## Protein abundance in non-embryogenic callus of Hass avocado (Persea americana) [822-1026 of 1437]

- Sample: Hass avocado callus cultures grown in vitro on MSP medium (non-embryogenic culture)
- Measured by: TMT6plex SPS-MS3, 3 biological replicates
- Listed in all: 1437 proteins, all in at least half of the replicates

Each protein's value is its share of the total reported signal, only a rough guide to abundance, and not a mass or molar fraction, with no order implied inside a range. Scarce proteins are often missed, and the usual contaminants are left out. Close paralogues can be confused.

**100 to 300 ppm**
id	name
AnLuUN003317	ER-type Ca2+-ATPase 1
AnLuUN003646	cell division cycle 5
AnLuUN003926	Patched family protein
AnLuUN005736	villin 4
AnLuUN005888	glutamate-ammonia ligases
AnLuUN005932	U-box domain-containing protein
AnLuUN008365	transportin 1
AnLuUN008405	Zn-dependent exopeptidases superfamily protein
AnLuUN011229	Zincin-like metalloproteases family protein
AnLuUN012496	beta-galactosidase 10
AnLuUN015316	phenylalanine ammonia-lyase 2
AnLuUN017359	MAR binding filament-like protein 1
AnLuUN018070	Tubulin binding cofactor C domain-containing protein
AnLuUN018925	Dynamin related protein 4C
AnLuUN019385	SUMO-activating enzyme 2
AnLuUN021590	transducin family protein / WD-40 repeat family protein
AnLuUN022006	endoplasmic reticulum oxidoreductins 1
AnLuUN024371	Quinone reductase family protein
AnLuUN025011	Lipase/lipooxygenase, PLAT/LH2 family protein
AnLuUN027377	RNA-binding (RRM/RBD/RNP motifs) family protein
AnLuUN029634	isopropylmalate dehydrogenase 2
AnLuUN029640	root FNR 1
AnLuUN029859	unknown protein
AnLuUN030578	DegP protease 10
AnLuUN030737	EPS15 homology domain 1
AnLuUN033231	thylakoidal ascorbate peroxidase
AnLuUN035191	DNA-directed RNA polymerase family protein
AnLuUN036311	SPFH/Band 7/PHB domain-containing membrane-associated protein family
AnLuUN037233	adenosine kinase
AnLuUN039659	Class-II DAHP synthetase family protein
AnLuUN039889	20S proteasome beta subunit PBB2
AnLuUN039969	homolog of bacterial cytokinesis Z-ring protein FTSZ 1-1
AnLuUN043968	SUMO-activating enzyme 1B
AnLuUN045150	D-aminoacyl-tRNA deacylases
AnLuUN045506	Glutathione S-transferase, C-terminal-like
AnLuUN047458	6-phosphogluconate dehydrogenase family protein
AnLuUN050582	lipid transfer protein 3
AnLuUN054933	Transducin/WD40 repeat-like superfamily protein
AnLuUN055243	Protein of unknown function, DUF642
AnLuUN056332	Nitrilase/cyanide hydratase and apolipoprotein N-acyltransferase family protein
AnLuUN056871	Oxidoreductase, zinc-binding dehydrogenase family protein
AnLuUN057137	nuclear transport factor 2B
AnLuUN057402	pfkB-like carbohydrate kinase family protein
AnLuUN058843	UDP-glucosyl transferase 71C4
AnLuUN085334	E3 ubiquitin ligase SCF complex subunit SKP1/ASK1 family protein
AnLuUN112502	ubiquinol-cytochrome C reductase UQCRX/QCR9-like family protein
drymUN000976	Sec23/Sec24 protein transport family protein
drymUN002877	ARM repeat superfamily protein
drymUN003693	small RNA degrading nuclease 3
drymUN005604	fatty acid biosynthesis 1
drymUN005703	general control non-repressible 3
drymUN005777	beta-hexosaminidase 3
drymUN006348	glucose-6-phosphate dehydrogenase 2
drymUN006352	lysyl-tRNA synthetase 1
drymUN006974	anthranilate synthase 2
drymUN009564	Eukaryotic translation initiation factor 2 subunit 1
drymUN010077	Eukaryotic aspartyl protease family protein
drymUN010339	glutathione reductase
drymUN010612	UDP-Glycosyltransferase superfamily protein
drymUN010914	tubulin beta-1 chain
drymUN011288	APS reductase 3
drymUN011347	sugar transporter 1
drymUN012483	tryptophan synthase beta-subunit 2
drymUN013131	ubiquitin-associated (UBA)/TS-N domain-containing protein
drymUN014508	RNA-binding (RRM/RBD/RNP motifs) family protein with retrovirus zinc finger-like domain
drymUN016467	peroxin 22
drymUN016569	RNA-binding (RRM/RBD/RNP motifs) family protein
drymUN017477	GroES-like zinc-binding alcohol dehydrogenase family protein
drymUN017523	UDP-Glycosyltransferase superfamily protein
drymUN018668	NADPH-dependent thioredoxin reductase A
drymUN018899	alpha/beta-Hydrolases superfamily protein
drymUN020290	Cyclase family protein
drymUN021084	GDSL-like Lipase/Acylhydrolase superfamily protein
drymUN023641	60S acidic ribosomal protein family
drymUN023751	vacuolar ATP synthase subunit E1
drymUN025261	HSP20-like chaperones superfamily protein
drymUN028592	Stress responsive alpha-beta barrel domain protein
drymUN030097	ubiquitin E2 variant 1D-4
drymUN030546	glycine-rich protein 2B
drymUN041428	Nucleoside diphosphate kinase family protein
drymUN089387	Ribosomal protein L7Ae/L30e/S12e/Gadd45 family protein
DryUN00351	phosphoenolpyruvate carboxylase 4
DryUN01243	AMP-dependent synthetase and ligase family protein
DryUN01418	DnaJ / Sec63 Brl domains-containing protein
DryUN01604	SAP domain-containing protein
DryUN01753	Endomembrane protein 70 protein family
DryUN02532	Endomembrane protein 70 protein family
DryUN04247	hexokinase 3
DryUN04957	pyrimidine 2
DryUN05370	cyclase associated protein 1
DryUN06223	secretion-associated RAS super family 2
DryUN06284	SNF1-related protein kinase regulatory subunit gamma 1
DryUN06412	Eukaryotic aspartyl protease family protein
DryUN06544	S-adenosyl-L-methionine-dependent methyltransferases superfamily protein
DryUN06681	NAD(P)-binding Rossmann-fold superfamily protein
DryUN07084	regulatory particle non-ATPase 10
DryUN07144	Translation protein SH3-like family protein
DryUN07510	aspartate aminotransferase 5
DryUN07581	apyrase 2
DryUN08849	Rad23 UV excision repair protein family
DryUN09758	NAD(P)-linked oxidoreductase superfamily protein
DryUN10259	Tropomyosin-related
DryUN12037	leucoanthocyanidin dioxygenase
DryUN12404	Protein phosphatase 2C family protein
DryUN12465	replication factor C subunit 3
DryUN12770	Glutathione S-transferase, C-terminal-like
DryUN13087	strictosidine synthase-like 4
DryUN13113	alpha/beta-Hydrolases superfamily protein
DryUN13635	ATPase, F1 complex, delta/epsilon subunit
DryUN13722	RAB GTPase homolog A1D
DryUN14750	Transducin/WD40 repeat-like superfamily protein
DryUN15328	Coatomer epsilon subunit
DryUN19546	CLP protease P4
DryUN20442	Cleavage/polyadenylation specificity factor, 25kDa subunit
DryUN20573	RAB GTPase homolog A1C
DryUN21416	Plant basic secretory protein (BSP) family protein
DryUN22649	Protein of unknown function (DUF3411)
DryUN26956	plasma-membrane associated cation-binding protein 1
DryUN33954	beta-1,3-glucanase 1
DryUN34236	LYR family of Fe/S cluster biogenesis protein
DryUN34966	ferredoxin 3
DryUN37987	histone H2A 12
DryUN43553	Ribosomal protein L7Ae/L30e/S12e/Gadd45 family protein
FuEuUN000453	Transducin family protein / WD-40 repeat family protein
FuEuUN001511	villin 3
FuEuUN003789	FTSH protease 4
FuEuUN009757	MBOAT (membrane bound O-acyl transferase) family protein
FuEuUN011733	cytochrome P450, family 81, subfamily D, polypeptide 3
FuEuUN013671	glutamine synthase clone R1
FuEuUN014878	3-oxo-5-alpha-steroid 4-dehydrogenase family protein
FuEuUN018282	Ribosomal RNA processing Brix domain protein
FuEuUN018825	Plant VAMP (vesicle-associated membrane protein) family protein
FuEuUN019626	alpha/beta-Hydrolases superfamily protein
FuEuUN030090	Nucleic acid-binding, OB-fold-like protein
FuEuUN035657	ssDNA-binding transcriptional regulator
FuEuUN039521	CAP (Cysteine-rich secretory proteins, Antigen 5, and Pathogenesis-related 1 protein) superfamily protein
FuEuUN045820	Ribosomal protein L14p/L23e family protein
hassUN001386	casein lytic proteinase B4
hassUN001512	glycine decarboxylase P-protein 1
hassUN003540	unknown protein
hassUN005762	tryptophan synthase beta type 2
hassUN006121	SHK1 binding protein 1
hassUN013102	Ribophorin I
hassUN014281	Inositol 1,3,4-trisphosphate 5/6-kinase family protein
hassUN016645	vacuolar protein sorting 26A
hassUN018800	GDSL-like Lipase/Acylhydrolase superfamily protein
hassUN024223	Ubiquinol-cytochrome C reductase iron-sulfur subunit
hassUN024628	Nitrilase/cyanide hydratase and apolipoprotein N-acyltransferase family protein
hassUN036275	actin depolymerizing factor 1
hassUN036909	Chalcone-flavanone isomerase family protein
PA10000084	cold shock domain protein 1
PA10000873	ketol-acid reductoisomerase
PA10001029_Hass	60S acidic ribosomal protein family
PA10004025_Hass	RmlC-like cupins superfamily protein
PA10004028_Hass	ubiquitin-protein ligase 2
PA10004200_Hass	starch branching enzyme 2.2
PA10005054	60S acidic ribosomal protein family
PA10006005_Hass	myristoyl-CoA:protein N-myristoyltransferase
PA10007671	alpha/beta-Hydrolases superfamily protein
PA10008105_Hass	SEC7-like guanine nucleotide exchange family protein
PA10008421	12-oxophytodienoate reductase 2
PA10010169	peptidase M20/M25/M40 family protein
PA10010349_Hass	phosphoribosylformylglycinamidine cyclo-ligase, chloroplast / phosphoribosyl-aminoimidazole synthetase / AIR synthase (PUR5)
PA10010856	Class II aaRS and biotin synthetases superfamily protein
PA10011340	acetyl-CoA synthetase
PA10013500_Hass	DEAD box RNA helicase family protein
PA10015114_Hass	ARM repeat superfamily protein
PA10015115	SAD1/UNC-84 domain protein 1
PA10016683_Hass	adaptin family protein
PA10024260	H/ACA ribonucleoprotein complex, subunit Gar1/Naf1 protein
PA10025667_Hass	S-adenosyl-L-methionine-dependent methyltransferases superfamily protein
PA10026726	ZPR1 zinc-finger domain protein
PA10028605_Hass	Ribosomal protein L1p/L10e family
PA10029879_Hass	double-stranded RNA binding protein-related / DsRBD protein-related
PA10033221_Hass	nitrilase-like protein 1
PA10034089	pyrimidine d
SusUN000106	UDP-glucose:glycoprotein glucosyltransferases
SusUN002539	plastid-encoded CLP P
SusUN004477	S-adenosyl-L-methionine-dependent methyltransferases superfamily protein
SusUN007002	Dihydrolipoamide acetyltransferase, long form protein
SusUN018948	NAD(P)-binding Rossmann-fold superfamily protein
SusUN032255	alpha carbonic anhydrase 7
SusUN036938	basic transcription factor 3
TolUN001568	poly(ADP-ribose) polymerase 2
TolUN002100	hexokinase 1
TolUN004037	synaptotagmin A
TolUN008929	glutathione-disulfide reductase
TolUN009939	eukaryotic translation initiation factor 3E
TolUN012568	actin 7
TolUN012599	Rad23 UV excision repair protein family
TolUN015318	Plastid-lipid associated protein PAP / fibrillin family protein
TolUN022975	S-adenosyl-L-methionine-dependent methyltransferases superfamily protein
TolUN056033	translocase of the inner mitochondrial membrane 13
TolUN068057	homolog of carrot EP3-3 chitinase
UN001220_Accession01	translocase of the outer mitochondrial membrane 40
UN001353_Accession01	tetratricopeptide repeat (TPR)-containing protein
UN001788_Accession02	ENTH/VHS family protein
UN005206_Accession02	NADP-malic enzyme 3
UN009837_Accession01	Clathrin adaptor complexes medium subunit family protein
UN015587_Accession01	ubiquitin family protein
UN016445_Accession01	Tyrosyl-tRNA synthetase, class Ib, bacterial/mitochondrial
UN026248_Accession01	6,7-dimethyl-8-ribityllumazine synthase / DMRL synthase / lumazine synthase / riboflavin synthase
UN031533_Accession01	nascent polypeptide-associated complex subunit alpha-like protein 2
UN088994_Accession02	histone H2A protein 9
UN12032_Drymifolia	gamma subunit of Mt ATP synthase